Title: E3 ubiquitin-protein ligase RNF5 (Rnf5), Mus musculus

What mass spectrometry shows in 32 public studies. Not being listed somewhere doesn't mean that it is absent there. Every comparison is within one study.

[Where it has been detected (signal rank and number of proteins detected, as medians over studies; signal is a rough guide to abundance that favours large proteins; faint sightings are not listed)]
intestine [#2400 of 4500 (1 study)]
liver-recruited macrophages [#2700 of 4600 (1 study)]
liver [#3300 of 6400 (12 studies, middle half 3000 to 3800)]
BV-2 cells [#3900 of 8100 (1 study)]
cultured microglia [#4000 of 7000 (1 study)]
kidney tubules [#3700 of 6100 (2 studies, 3700 to 3800)]
T cells [#4200 of 7400 (1 study)]
embryonic stem cells [#4000 of 6300 (2 studies, 2700 to 5300)]
hematopoietic progenitor cells [#4300 of 6600 (1 study)]
microglia [#4900 of 8300 (2 studies, 3000 to 6700)]
spinal cord stem cell cultures [#4800 of 7700 (1 study)]
subcutaneous adipose tissue [#5300 of 8700 (1 study)]
visceral adipose tissue [#5400 of 8700 (1 study)]
kidney [#6900 of 11000 (1 study)]
brain [#6800 of 9900 (1 study)]

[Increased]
activated vs naive, in primary B cells from mouse lymph nodes: quantified only in Activated control (n=3)
CD3/CD28 activation for 24 h vs non-stimulated, empty vector, in primary CD4+ T cells from mice transduced with an empty vector: 1.7× (n=4)
CD3/CD28 activation for 48 h vs non-stimulated, empty vector, in primary CD4+ T cells from mice transduced with an empty vector: 2.9× (n=4)
CRM12 C. rodentium-attached cells (6 dpi) vs uninfected, in EpCAM+ colonic epithelial cells sorted from distal colon of C57BL/6 mice: 1.5× (n=3)
Usp30 knockout vs wild type, both restimulated with anti-CD3 for 4.5 h plus cycloheximide, in in vitro activated cytotoxic T lymphocytes from mouse, maintained in IL-2: 1.5× (n=4)
valinomycin vs vehicle, in mouse NIH-3T3 fibroblasts: 2.8× (n=3)
cold (5 °C) vs thermoneutral (30 °C), 3 weeks, in subcutaneous white adipose tissue of male C57BL/6J mice: 1.6× (n=5)

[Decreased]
Elp3 knockout vs control, both DMSO, in mouse EPP2 pancreatic cancer cells with doxycycline-induced Cas9: 1.8× (n=5)
C26 tumour-bearing cachexia vs PBS control, both vehicle-treated, in liver of adult male CD2F1 mice: 1.8× (n=4)
cerulein-induced acute pancreatitis vs sham, in pancreas of mice: 1.8× (n=6)